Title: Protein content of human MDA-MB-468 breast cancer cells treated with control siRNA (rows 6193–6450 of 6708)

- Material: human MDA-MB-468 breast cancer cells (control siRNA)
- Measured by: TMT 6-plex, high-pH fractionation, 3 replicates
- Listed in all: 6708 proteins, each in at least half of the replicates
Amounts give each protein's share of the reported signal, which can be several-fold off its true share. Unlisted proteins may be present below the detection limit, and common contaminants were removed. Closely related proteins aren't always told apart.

ALS2 (Alsin): 5.1 ppm; ARG1 (Arginase-1): 5.1 ppm; HSP90AB2P (Putative heat shock protein HSP 90-beta 2): 5.1 ppm; RAD54B (DNA repair and recombination protein RAD54B): 5.1 ppm; RC3H2 (Roquin-2): 5.1 ppm; PRKAB1 (5'-AMP-activated protein kinase subunit beta-1): 5.1 ppm; EGLN1 (Egl nine homolog 1): 5 ppm; GNPDA2 (Glucosamine-6-phosphate deaminase 2): 5 ppm; USB1 (U6 snRNA phosphodiesterase 1): 5 ppm; CHPF (Chondroitin sulfate synthase 2): 5 ppm; SCAPER (S phase cyclin A-associated protein in the endoplasmic reticulum): 5 ppm; TFEB (Transcription factor EB): 5 ppm; SH2B1 (SH2B adapter protein 1): 5 ppm; CEBPG (CCAAT/enhancer-binding protein gamma): 5 ppm; DGAT1 (Diacylglycerol O-acyltransferase 1): 5 ppm; PCGF2 (Polycomb group RING finger protein 2): 5 ppm; TOMM40L (Mitochondrial import receptor subunit TOM40B): 5 ppm; AP1S2 (AP-1 complex subunit sigma-2): 5 ppm; IFT20 (Intraflagellar transport protein 20 homolog): 4.9 ppm; HSPA1L (Heat shock 70 kDa protein 1-like): 4.9 ppm; MRM2 (rRNA methyltransferase 2, mitochondrial): 4.9 ppm; CYLD (Ubiquitin carboxyl-terminal hydrolase CYLD): 4.9 ppm; CENPN (Centromere protein N): 4.9 ppm; GTF2A1 (Transcription initiation factor IIA subunit 1): 4.9 ppm; DIS3L (DIS3-like exonuclease 1): 4.9 ppm; TBC1D22B (TBC1 domain family member 22B): 4.9 ppm; RAB33B (Ras-related protein Rab-33B): 4.9 ppm; SNAP47 (Synaptosomal-associated protein 47): 4.9 ppm; KIAA0930 (Uncharacterized protein KIAA0930): 4.9 ppm; FLCN (Folliculin): 4.9 ppm.
PHF20L1 (PHD finger protein 20-like protein 1): 4.8 ppm; PLCH1 (1-phosphatidylinositol 4,5-bisphosphate phosphodiesterase eta-1): 4.8 ppm; METTL9 (Protein-L-histidine N-pros-methyltransferase): 4.8 ppm; MBTD1 (MBT domain-containing protein 1): 4.8 ppm; SERINC1 (Serine incorporator 1): 4.8 ppm; SPG11 (Spatacsin): 4.8 ppm; STXBP5 (Syntaxin-binding protein 5): 4.8 ppm; MMADHC (Methylmalonic aciduria and homocystinuria type D protein, mitochondrial): 4.8 ppm; IFT88 (Intraflagellar transport protein 88 homolog): 4.8 ppm; ZNF460 (Zinc finger protein 460): 4.8 ppm; TAPBPL (Tapasin-related protein): 4.8 ppm; NAB2 (NGFI-A-binding protein 2): 4.8 ppm; M0R2C6 (serine--tRNA ligase): 4.8 ppm; MZT2A (Mitotic-spindle organizing protein 2A): 4.7 ppm; DVL2 (Segment polarity protein dishevelled homolog DVL-2): 4.7 ppm; PIP4K2A (Phosphatidylinositol 5-phosphate 4-kinase type-2 alpha): 4.7 ppm; LMTK2 (Serine/threonine-protein kinase LMTK2): 4.7 ppm; HACE1 (E3 ubiquitin-protein ligase HACE1): 4.7 ppm; POLR2K (DNA-directed RNA polymerases I, II, and III subunit RPABC4): 4.7 ppm; BPIFA1 (BPI fold-containing family A member 1): 4.7 ppm; AMBRA1 (Activating molecule in BECN1-regulated autophagy protein 1): 4.7 ppm; BTBD8 (BTB/POZ domain-containing protein 8): 4.7 ppm; CASC3 (Protein CASC3): 4.7 ppm; INPP4A (Inositol polyphosphate-4-phosphatase type I A): 4.7 ppm; CDK16 (Cyclin-dependent kinase 16): 4.7 ppm; CSNK1G1 (Casein kinase I isoform gamma-1): 4.7 ppm; R3HDM4 (R3H domain-containing protein 4): 4.7 ppm; CDK17 (Cyclin-dependent kinase 17): 4.7 ppm; DGKZ (Diacylglycerol kinase zeta): 4.7 ppm; VTI1A (Vesicle transport through interaction with t-SNAREs homolog 1A): 4.7 ppm.
HSPG2 (Basement membrane-specific heparan sulfate proteoglycan core protein): 4.7 ppm; TPGS1 (Tubulin polyglutamylase complex subunit 1): 4.7 ppm; TRIM14 (Tripartite motif-containing protein 14): 4.7 ppm; SBF2 (Myotubularin-related protein 13): 4.7 ppm; SH3RF1 (E3 ubiquitin-protein ligase SH3RF1): 4.6 ppm; ABCC5 (ATP-binding cassette sub-family C member 5): 4.6 ppm; MRPS18C (Small ribosomal subunit protein bS18m): 4.6 ppm; SDC4 (Syndecan-4): 4.6 ppm; H7C0S8 (Argininosuccinate lyase): 4.6 ppm; FARP2 (FERM, ARHGEF and pleckstrin domain-containing protein 2): 4.6 ppm; NADSYN1 (Glutamine-dependent NAD(+) synthetase): 4.6 ppm; ATP5B (ATP synthase subunit beta, mitochondrial): 4.6 ppm; SLC25A52 (Solute carrier family 25 member 52): 4.6 ppm; ZNF703 (Zinc finger protein 703): 4.6 ppm; ATG2B (Autophagy-related protein 2 homolog B): 4.6 ppm; TUSC2 (Tumor suppressor candidate 2): 4.5 ppm; MAP4K3 (Mitogen-activated protein kinase kinase kinase kinase 3): 4.5 ppm; KLHL36 (Kelch-like protein 36): 4.5 ppm; NRIP1 (Nuclear receptor-interacting protein 1): 4.5 ppm; RBM23 (Probable RNA-binding protein 23): 4.5 ppm; GDPGP1 (GDP-D-glucose phosphorylase 1): 4.5 ppm; EXTL3 (Exostosin-like 3): 4.5 ppm; NDFIP2 (NEDD4 family-interacting protein 2): 4.5 ppm; VPS9D1 (VPS9 domain-containing protein 1): 4.5 ppm; TNFRSF21 (Tumor necrosis factor receptor superfamily member 21): 4.5 ppm; RXRA (Retinoic acid receptor RXR-alpha): 4.5 ppm; PTPRA (Receptor-type tyrosine-protein phosphatase alpha): 4.5 ppm; SH3KBP1 (SH3 domain-containing kinase-binding protein 1): 4.5 ppm; ZNF397 (Zinc finger protein 397): 4.5 ppm; SMC6 (Structural maintenance of chromosomes protein 6): 4.4 ppm.
PAN2 (PAN2-PAN3 deadenylation complex catalytic subunit PAN2): 4.4 ppm; RNPC3 (RNA-binding region-containing protein 3): 4.4 ppm; CYTH2 (Cytohesin-2): 4.4 ppm; WDR54 (WD repeat-containing protein 54): 4.4 ppm; BRPF1 (Peregrin): 4.4 ppm; TRAF4 (TNF receptor-associated factor 4): 4.4 ppm; ARRB2 (Beta-arrestin-2): 4.4 ppm; PLEKHS1 (Pleckstrin homology domain-containing family S member 1): 4.4 ppm; AP4B1 (AP-4 complex subunit beta-1): 4.4 ppm; PI4K2B (Phosphatidylinositol 4-kinase type 2-beta): 4.4 ppm; ENDOG (Endonuclease G, mitochondrial): 4.4 ppm; IKBIP (Inhibitor of nuclear factor kappa-B kinase-interacting protein): 4.4 ppm; DCAF15 (DDB1- and CUL4-associated factor 15): 4.4 ppm; NUDT15 (Nucleotide triphosphate diphosphatase NUDT15): 4.3 ppm; CHMP4C (Charged multivesicular body protein 4c): 4.3 ppm; FBXO4 (F-box only protein 4): 4.3 ppm; ATXN3 (Ataxin-3): 4.3 ppm; SSX2IP (Afadin- and alpha-actinin-binding protein): 4.3 ppm; SLC7A6 (Y+L amino acid transporter 2): 4.3 ppm; CLN3 (Battenin): 4.3 ppm; PDCL (Phosducin-like protein): 4.3 ppm; CCN1 (CCN family member 1): 4.3 ppm; SNX16 (Sorting nexin-16): 4.3 ppm; TFDP2 (Transcription factor Dp-2): 4.3 ppm; USP1 (Ubiquitin carboxyl-terminal hydrolase 1): 4.3 ppm; EPN2 (Epsin-2): 4.3 ppm; APLF (Aprataxin and PNK-like factor): 4.3 ppm; RCCD1 (RCC1 domain-containing protein 1): 4.3 ppm; HSD11B2 (11-beta-hydroxysteroid dehydrogenase type 2): 4.3 ppm; OVOL2 (Transcription factor Ovo-like 2): 4.2 ppm.
SPATS2 (Spermatogenesis-associated serine-rich protein 2): 4.2 ppm; KHNYN (Protein KHNYN): 4.2 ppm; LGALS8 (Galectin-8): 4.2 ppm; NCBP2AS2 (Protein NCBP2AS2): 4.2 ppm; HECA (Headcase protein homolog): 4.2 ppm; VPS13D (Intermembrane lipid transfer protein VPS13D): 4.2 ppm; CPTP (Ceramide-1-phosphate transfer protein): 4.2 ppm; TECPR2 (Tectonin beta-propeller repeat-containing protein 2): 4.2 ppm; FBXO42 (F-box only protein 42): 4.2 ppm; COL18A1 (Collagen alpha-1(XVIII) chain): 4.2 ppm; STK25 (Serine/threonine-protein kinase 25): 4.2 ppm; SLC39A1 (Zinc transporter ZIP1): 4.2 ppm; BBX (HMG box transcription factor BBX): 4.2 ppm; SLC25A30 (Kidney mitochondrial carrier protein 1): 4.2 ppm; NSMCE3 (Non-structural maintenance of chromosomes element 3 homolog): 4.1 ppm; ZNHIT2 (Zinc finger HIT domain-containing protein 2): 4.1 ppm; ZNF316 (Zinc finger protein 316): 4.1 ppm; HSH2D (Hematopoietic SH2 domain-containing protein): 4.1 ppm; MXRA7 (Matrix-remodeling-associated protein 7): 4.1 ppm; CCDC85C (Coiled-coil domain-containing protein 85C): 4.1 ppm; POP5 (Ribonuclease P/MRP protein subunit POP5): 4.1 ppm; DCAF6 (DDB1- and CUL4-associated factor 6): 4.1 ppm; ZBTB43 (Zinc finger and BTB domain-containing protein 43): 4.1 ppm; HSP90AB4P (Putative heat shock protein HSP 90-beta 4): 4.1 ppm; KIAA0101 (HCG2039386, isoform CRA_b): 4.1 ppm; SELENOK (Selenoprotein K): 4.1 ppm; CENPM (Centromere protein M): 4.1 ppm; ANO8 (Anoctamin-8): 4.1 ppm; PRPF40B (PRP40 pre-mRNA processing factor 40 homolog B (Yeast), isoform CRA_a): 4.1 ppm; ATAD3B (ATPase family AAA domain-containing protein 3B): 4.1 ppm.
NDEL1 (Nuclear distribution protein nudE-like 1): 4.1 ppm; INPP5F (Phosphatidylinositide phosphatase SAC2): 4 ppm; RNF13 (E3 ubiquitin-protein ligase RNF13): 4 ppm; SGTB (Small glutamine-rich tetratricopeptide repeat-containing protein beta): 4 ppm; ZNF383 (Zinc finger protein 383): 4 ppm; ZNF845 (Zinc finger protein 845): 4 ppm; TMOD1 (Tropomodulin-1): 4 ppm; RPAP2 (Putative RNA polymerase II subunit B1 CTD phosphatase RPAP2): 4 ppm; TRUB2 (Pseudouridylate synthase TRUB2, mitochondrial): 4 ppm; NRF1 (Nuclear respiratory factor 1): 4 ppm; TMED8 (Protein TMED8): 4 ppm; ETNK1 (Ethanolamine kinase 1): 4 ppm; POC1A (POC1 centriolar protein homolog A): 4 ppm; AVEN (Cell death regulator Aven): 4 ppm; AKR1B15 (Aldo-keto reductase family 1 member B15): 4 ppm; CBFA2T2 (Protein CBFA2T2): 4 ppm; MPPE1 (Metallophosphoesterase 1): 4 ppm; TFPT (TCF3 fusion partner): 4 ppm; EDEM2 (ER degradation-enhancing alpha-mannosidase-like protein 2): 3.9 ppm; GEMIN2 (Gem-associated protein 2): 3.9 ppm; SENP1 (Sentrin-specific protease 1): 3.9 ppm; ITPRIPL2 (Inositol 1,4,5-trisphosphate receptor-interacting protein-like 2): 3.9 ppm; XAF1 (XIAP-associated factor 1): 3.9 ppm; ITGA2 (Integrin alpha-2): 3.9 ppm; CD58 (Lymphocyte function-associated antigen 3): 3.9 ppm; LRRC8B (Volume-regulated anion channel subunit LRRC8B): 3.9 ppm; TAF5L (TAF5-like RNA polymerase II p300/CBP-associated factor-associated factor 65 kDa subunit 5L): 3.9 ppm; SESN2 (Sestrin-2): 3.9 ppm; CBLL1 (E3 ubiquitin-protein ligase Hakai): 3.9 ppm; MRNIP (MRN complex-interacting protein): 3.9 ppm.
CDK19 (Cyclin-dependent kinase 19): 3.9 ppm; TYW3 (tRNA wybutosine-synthesizing protein 3 homolog): 3.9 ppm; CSPP1 (Centrosome and spindle pole-associated protein 1): 3.9 ppm; PARP4 (Protein mono-ADP-ribosyltransferase PARP4): 3.8 ppm; SNX33 (Sorting nexin-33): 3.8 ppm; LIAT1 (Protein LIAT1): 3.8 ppm; FBH1 (F-box DNA helicase 1): 3.8 ppm; PPFIBP2 (Liprin-beta-2): 3.8 ppm; RAB11FIP4 (Rab11 family-interacting protein 4): 3.8 ppm; UGT8 (2-hydroxyacylsphingosine 1-beta-galactosyltransferase): 3.8 ppm; SETD9 (SET domain-containing protein 9): 3.8 ppm; RETREG2 (Reticulophagy regulator 2): 3.8 ppm; CCP110 (Centriolar coiled-coil protein of 110 kDa): 3.8 ppm; SZT2 (KICSTOR complex protein SZT2): 3.8 ppm; MAPKAP1 (Target of rapamycin complex 2 subunit MAPKAP1): 3.7 ppm; RAB8B (Ras-related protein Rab-8B): 3.7 ppm; TRIAP1 (TP53-regulated inhibitor of apoptosis 1): 3.7 ppm; PITX1 (Pituitary homeobox 1): 3.7 ppm; RAD54L (DNA repair and recombination protein RAD54-like): 3.7 ppm; SYNE3 (Nesprin-3): 3.7 ppm; FKBPL (FK506-binding protein-like): 3.7 ppm; KRIT1 (Krev interaction trapped protein 1): 3.7 ppm; TLE5 (TLE family member 5): 3.7 ppm; GTF2H3 (General transcription factor IIH subunit 3): 3.7 ppm; LRRC45 (Leucine-rich repeat-containing protein 45): 3.6 ppm; EPG5 (Ectopic P granules protein 5 homolog): 3.6 ppm; VANGL2 (Vang-like protein 2): 3.6 ppm; VIPAS39 (Spermatogenesis-defective protein 39 homolog): 3.6 ppm; TMEM128 (Transmembrane protein 128): 3.6 ppm; COL9A2 (Collagen alpha-2(IX) chain): 3.6 ppm.
POTEI (POTE ankyrin domain family member I): 3.6 ppm; ATP4A (Potassium-transporting ATPase alpha chain 1): 3.6 ppm; TCHP (Trichoplein keratin filament-binding protein): 3.6 ppm; CCNY (Cyclin-Y): 3.6 ppm; TOPBP1 (DNA topoisomerase 2-binding protein 1): 3.6 ppm; PEDS1 (Plasmanylethanolamine desaturase 1): 3.6 ppm; GSDMC (Gasdermin-C): 3.6 ppm; PSD3 (PH and SEC7 domain-containing protein 3): 3.5 ppm; ZC3H12A (Endoribonuclease ZC3H12A): 3.5 ppm; WNK3 (Serine/threonine-protein kinase WNK3): 3.5 ppm; NDUFA3 (NADH dehydrogenase [ubiquinone] 1 alpha subcomplex subunit 3): 3.5 ppm; PTDSS2 (Phosphatidylserine synthase 2): 3.5 ppm; NGLY1 (Peptide-N(4)-(N-acetyl-beta-glucosaminyl)asparagine amidase): 3.5 ppm; SIPA1L2 (Signal-induced proliferation-associated 1-like protein 2): 3.5 ppm; TSPAN13 (Tetraspanin-13): 3.5 ppm; SNAPC2 (snRNA-activating protein complex subunit 2): 3.5 ppm; EPHB4 (Ephrin type-B receptor 4): 3.4 ppm; PIAS2 (E3 SUMO-protein ligase PIAS2): 3.4 ppm; MYPN (Myopalladin): 3.4 ppm; TMEM161B (Transmembrane protein 161B): 3.4 ppm; ZSCAN21 (Zinc finger and SCAN domain-containing protein 21): 3.4 ppm; TROAP (Tastin): 3.4 ppm; TXNL4B (Thioredoxin-like protein 4B): 3.4 ppm; LRRC20 (Leucine-rich repeat-containing protein 20): 3.4 ppm; BCAS3 (BCAS3 microtubule associated cell migration factor): 3.3 ppm; SMPD2 (Sphingomyelin phosphodiesterase 2): 3.3 ppm; SOX15 (Transcription factor SOX-15): 3.3 ppm; CEP152 (Centrosomal protein of 152 kDa): 3.3 ppm; DIRAS2 (GTP-binding protein Di-Ras2): 3.3 ppm; TRPM7 (Transient receptor potential cation channel subfamily M member 7): 3.3 ppm.
KLHDC8B (Kelch domain-containing protein 8B): 3.3 ppm; DENND4B (DENN domain-containing protein 4B): 3.3 ppm; TLK2 (Serine/threonine-protein kinase tousled-like 2): 3.2 ppm; CRADD (Death domain-containing protein CRADD): 3.2 ppm; SCAP (Sterol regulatory element-binding protein cleavage-activating protein): 3.2 ppm; SECISBP2 (Selenocysteine insertion sequence-binding protein 2): 3.2 ppm; CYP4F11 (Cytochrome P450 4F11): 3.2 ppm; DHRS13 (Dehydrogenase/reductase SDR family member 13): 3.2 ppm; KIDINS220 (Kinase D-interacting substrate of 220 kDa): 3.2 ppm; DTL (Denticleless protein homolog): 3.2 ppm; PAXIP1 (PAX-interacting protein 1): 3.2 ppm; DOCK8 (Dedicator of cytokinesis protein 8): 3.2 ppm; MINDY1 (Ubiquitin carboxyl-terminal hydrolase MINDY-1): 3.2 ppm; TXNDC11 (Thioredoxin domain-containing protein 11): 3.2 ppm; NLRP7 (NACHT, LRR and PYD domains-containing protein 7): 3.2 ppm; RAB6B (Ras-related protein Rab-6B): 3.1 ppm; ZFP36L2 (mRNA decay activator protein ZFP36L2): 3.1 ppm; HDAC10 (Polyamine deacetylase HDAC10): 3.1 ppm.